**Large ribosomal subunit protein uL15 (RPL27A) in Equus caballus**

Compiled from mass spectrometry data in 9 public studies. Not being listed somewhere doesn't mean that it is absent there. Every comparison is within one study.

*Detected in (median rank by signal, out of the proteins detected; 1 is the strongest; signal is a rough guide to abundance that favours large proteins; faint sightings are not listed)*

* articular cartilage — rank 65 of 3000 (1 study)
* endometrium — rank 200 of 2000 (1 study)
* superficial digital flexor tendon — rank 470 of 4600 (1 study)
* common digital extensor tendon — rank 500 of 3800 (1 study)
* deep digital flexor tendon — rank 540 of 3900 (1 study)
* dental pulp — rank 440 of 880 (1 study)
* left ventricle — rank 1100 of 4500 (1 study)
* yolk sac fluid — rank 410 of 660 (1 study)
* right ventricle — rank 1300 of 4600 (1 study)
* right atrium — rank 1500 of 4800 (1 study)
* left atrium — rank 1300 of 3100 (3 studies, 1200 to 1900)
* myofibroblasts — rank 1800 of 3200 (1 study)